## DNA-directed RNA polymerase I subunit RPA34 (CD3EAP) in Homo sapiens

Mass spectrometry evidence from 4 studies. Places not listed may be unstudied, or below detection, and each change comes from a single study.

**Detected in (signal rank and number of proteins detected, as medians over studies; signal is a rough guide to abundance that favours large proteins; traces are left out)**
- LM2 cells — #1800 of 7400 (1 study)
- NALM-6 cells — #2400 of 8100 (1 study)

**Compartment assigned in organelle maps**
- nucleus — NCI-H1568 cells, NCI-H1975 cells, NCI-H2009 cells, NCI-H727 cells, HEK293 cells